**Homo sapiens FAM219A, Protein FAM219A**

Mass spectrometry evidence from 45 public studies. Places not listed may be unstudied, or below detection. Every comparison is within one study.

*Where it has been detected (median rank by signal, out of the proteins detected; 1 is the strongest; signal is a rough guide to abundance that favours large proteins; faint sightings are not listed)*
- HAP1 cells | #3700 of 6700 (2 studies, 3500 to 4000)
- soleus muscle | #3600 of 5800 (1 study)
- white matter | #4000 of 6900 (1 study)
- Huh7 cells | #4200 of 7200 (1 study)
- HFFF2 cells (Homo sapiens with Human betaherpesvirus 5) | #4500 of 6800 (1 study)
- cultured breast cell line | #4500 of 6900 (1 study)
- MCF7 cells | #4600 of 6900 (1 study)
- BT-549 cells | #4800 of 7000 (1 study)
- U2OS cells | #5100 of 8000 (1 study)
- induced neurons | #5100 of 7800 (2 studies, 3700 to 6600)
- 1BR3-hTERT cells | #5000 of 7400 (1 study)
- blood outgrowth endothelial cells | #5400 of 8300 (1 study)
- endothelial colony forming cells | #5700 of 8300 (1 study)
- liver endothelial cells | #5700 of 8400 (1 study)
- SK-MEL-28 cells | #6800 of 11000 (1 study)
- lymphoma cell lines | #6200 of 9100 (1 study)
- iPSC-derived cardiomyocytes | #7400 of 11000 (1 study)

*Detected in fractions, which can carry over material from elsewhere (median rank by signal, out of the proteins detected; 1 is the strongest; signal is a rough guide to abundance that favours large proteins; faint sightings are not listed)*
- neuroblastoma xenograft, plasma membrane | #1200 of 4300 (1 study)

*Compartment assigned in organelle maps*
- Golgi apparatus, including endosome and lysosome | HCC827 cells, MCF7 cells, NCI-H322 cells, U251 cells

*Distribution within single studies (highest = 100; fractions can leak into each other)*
- autonomic ganglia cancer cell lines 100, thyroid cancer cells 93, kidney cancer cell lines 69, pleura cancer cell lines 68, down to haematopoietic and lymphoid cancer cell lines 28
- BT-549 cells 100, MCF7 cells 50, SK-BR-3 cells 48, HCC70 cells 48, down to HCC1569 cells 34
- BT-549 cells 100, SUM185PE cells 81, HCC2157 cells 61, MDA-MB-468 cells 59, down to HCC1599 cells 37
- RPMI-7951 cells 100, SK-MEL-3 cells 61, A375 cells 51, SH-4 cells 45, down to G-361 cells 21
- MHH-CALL-4 cells 100, Jurkat cells 96, COG-LL-355h cells 80, COG-LL-394h cells 56, down to BE-13 cells 16

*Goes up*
- 20 µM E2 vs untreated, in human BT474 breast cancer cells: 2.1× (n=4)
- ancestral SARS-CoV-2 (7 days) vs UV-inactivated ancestral virus, in human Calu-3 lung adenocarcinoma cells: 1.4× (n=3)
- ancestral SARS-CoV-2 (7 days) vs not infected, in human Calu-3 lung adenocarcinoma cells: 1.6× (n=3)
- alpha variant SARS-CoV-2 (7 days) vs not infected, in human Calu-3 lung adenocarcinoma cells: 1.8× (n=3)
- cortical organoids (IDMA medium) vs undifferentiated iPSCs, in 10-week cortical organoids differentiated from human induced pluripotent stem cells vs human induced pluripotent stem cells (UCLiOO017-A-1 line): quantified only in IDMA organoid (n=3)
- gefitinib-resistant HCC827/GR vs parental HCC827, in human HCC827 lung adenocarcinoma cells: quantified only in GR resistant (n=3)
- MG132 vs DMSO in complete medium, in human HEK293T cells: 2.2× (n=4)
- MLN4924 vs DMSO in complete medium, in human HEK293T cells: 2× (n=4)
- MG132 vs DMSO in cysteine-free medium, in human HEK293T cells: 1.7× (n=4)
- MLN4924 vs DMSO in cysteine-free medium, in human HEK293T cells: 2.1× (n=4)
- Ngn2-induced neurons (18 days) vs hiPSCs, in human hiPSC-derived Ngn2-induced neurons vs human hiPSCs: 4.2× (n=2)
- day 1 vs day 0 of neuronal differentiation, in H9 human embryonic stem cells differentiating into induced neurons by NGN2 induction: 1.5× (n=2)
- day 6 vs day 0 of neuronal differentiation, in H9 human embryonic stem cells differentiating into induced neurons by NGN2 induction: 2.5× (n=2)
- day 8 vs day 0 of neuronal differentiation, in H9 human embryonic stem cells differentiating into induced neurons by NGN2 induction: 6.2× (n=2)
- day 10 vs day 0 of neuronal differentiation, in H9 human embryonic stem cells differentiating into induced neurons by NGN2 induction: 7.9× (n=2)
- day 12 vs day 0 of neuronal differentiation, in H9 human embryonic stem cells differentiating into induced neurons by NGN2 induction: 6.1× (n=2)
- day 7 of neuronal induction vs undifferentiated iPSCs, in human iPSC-derived cells carrying doxycycline-inducible NGN2, cultured feeder-free: 3.7× (n=3)
- day 14 of neuronal induction vs undifferentiated iPSCs, in human iPSC-derived cells carrying doxycycline-inducible NGN2, cultured feeder-free: 3.4× (n=3)
- ATP6V1E1 knockdown vs non-targeting control, in lysosomes isolated by Lyso-IP from human K562 CRISPRi cells (total lysosomal extract): 2.5× (n=3)
- palbociclib (7 days) vs DMSO, in serum-containing medium, in human MDA-MB-231 breast cancer cells: 1.5× (n=2)
- 5 uM brequinar (24 h) vs DMSO, in human PaTu-8902 pancreatic cancer cells: 1.5× (n=3)
- 500 nM brequinar (24 h) vs DMSO, in human PaTu-8988T pancreatic cancer cells: 1.3× (n=3)
- 10-fold excess cysteine vs complete medium (24 h), in human SKBR3 cells: 2.9× (n=3)

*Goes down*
- Torin vs DMSO, in cultured human cells (FamC set): 1.5× (n=4)
- Torin vs DMSO, in cultured human cells (FamB set): 1.5× (n=4)
- hypoxia (1% O2, 1 week) vs normoxia (21% O2), in human HEK293 wild-type cells: 1.6× (n=3)
- miR-34a vs negative control siRNA, in human HEK293T cells: 1.5× (n=5)
- abasic-modified miR-34a vs negative control siRNA, in human HEK293T cells: 1.4× (n=5)
- serum starvation (0.01% FBS, 1 day) vs complete medium, in proliferative early-passage human IMR90 lung fibroblasts: 2.4× (n=3)
- FAM134A/B/C, TEX264 and CCPG1 quintuple knockout vs wild type, in day-12 induced neurons derived from human H9 embryonic stem cells: 1.3× (n=3)
- ATG12 knockout vs wild type, in day-12 induced neurons derived from human H9 embryonic stem cells: 1.4× (n=3)

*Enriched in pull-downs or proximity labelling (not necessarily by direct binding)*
- Kir2.1 wild-type BioID vs transmembrane control BioID, in BirA*-FLAG bait BioID streptavidin pull-downs from human Flp-In T-REx 293 cells: 3.1× (n=3)
- Kir2.1 Δ314-315 mutant BioID vs transmembrane control BioID, in BirA*-FLAG bait BioID streptavidin pull-downs from human Flp-In T-REx 293 cells: 6.5× (n=3)
- late endosome/lysosome APEX2 (LAMTOR1) vs cytosolic APEX2 (NES), in streptavidin pull-downs of APEX2-biotinylated proteins from human HEK293T cells: 9.1× (n=3)
- ZDHHC15(Y184G) vs wild-type ZDHHC15, both labelled with 20-cPr probe, in probe-labelled, click-enriched proteins from human PANC-1 cells overexpressing ZDHHC15: 2× (n=4)

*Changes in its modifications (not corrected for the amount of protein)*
- S102 phosphorylation (Q8IW50): cisplatin for 24 h vs untreated, V5 control cells, in human OVCAR5 ovarian cancer cells: 2.1× lower (n=4)
- S102 phosphorylation (Q8IW50): cisplatin for 24 h vs untreated, V5-CT45 cells, in human OVCAR5 ovarian cancer cells: 2× lower (n=4)
- S115 phosphorylation (Q8IW50): 2 µM rosiglitazone vs solvent control, in differentiated human SGBS adipocytes at day 12: 2.9× higher (n=4)
- S28 phosphorylation (Q8IW50): 10% serum (10 min) vs untreated, in human cardiac myocytes (HCM) in culture: 27× lower (n=4)
- S47 phosphorylation (Q8IW50): 10% serum (10 min) vs untreated, in human BT-474 cells: 5.4× lower (n=4)
- S47 phosphorylation (Q8IW50): 10% serum (10 min) vs untreated, in human cardiac myocytes (HCM) in culture: 6.7× lower (n=4)
- S47 phosphorylation (Q8IW50): 10% serum (10 min) vs untreated, in human ML-1 cells: 13× lower (n=4)
- S72 phosphorylation (Q8IW50): 10% serum (10 min) vs untreated, in human cardiac myocytes (HCM) in culture: 2× lower (n=4)
- S72 phosphorylation (Q8IW50): 8 days vs 0 min of differentiation, in human pluripotent stem cells differentiating into cerebral organoids: 1.8× higher (n=4)
- S72 phosphorylation (Q8IW50): 10 µM L41 (72 h) vs untreated, in human U251 glioblastoma cells: 1.8× higher (n=4)
- T113 phosphorylation (Q8IW50): 2 µM rosiglitazone vs solvent control, in differentiated human SGBS adipocytes at day 12: 1.8× higher (n=4)